## Toxoplasma gondii Uncharacterized protein (TGGT1_236950) [A0A125YVX4]

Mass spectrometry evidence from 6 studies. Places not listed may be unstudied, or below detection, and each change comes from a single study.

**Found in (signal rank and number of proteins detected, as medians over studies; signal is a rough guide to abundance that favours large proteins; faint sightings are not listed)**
  tachyzoites — rank 660 of 4400 (3 studies, 350 to 1800)
  cultured cells — rank 840 of 2600 (1 study)

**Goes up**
  cultured human cells | Toxoplasma gondii infection vs uninfected | quantified only in infected (n=6)

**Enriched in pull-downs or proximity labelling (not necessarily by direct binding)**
  streptavidin pull-downs of biotinylated proteins from Toxoplasma gondii RH tachyzoites | TgTEP-TurboID vs wild type, 30 min biotin | quantified only in TgTEP-TurboID 30 min (n=3)